**Bacteroides thetaiotaomicron BT_1491 – DUF4465 domain-containing protein**

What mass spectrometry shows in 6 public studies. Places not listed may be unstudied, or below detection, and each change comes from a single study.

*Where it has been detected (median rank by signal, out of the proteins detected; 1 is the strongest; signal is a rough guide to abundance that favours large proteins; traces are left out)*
cultured cells (Bacteroides thetaiotaomicron with Agathobacter rectalis); no. 550 of 2000 (1 study)
cultured cells; no. 700 of 2000 (3 studies, 210 to 720)

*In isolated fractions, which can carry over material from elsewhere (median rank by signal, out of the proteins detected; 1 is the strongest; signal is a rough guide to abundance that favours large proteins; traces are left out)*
cultured cells, outer membrane vesicles; no. 6 of 760 (1 study)
cultured cells, membranes; no. 98 of 3200 (1 study)

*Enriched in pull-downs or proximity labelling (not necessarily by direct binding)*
B12-ABP probe vs unlabeled vitamin B12, both clicked with biotin-azide, in streptavidin enrichment from Bacteroides thetaiotaomicron cells grown in minimal medium: 330-fold (n=4)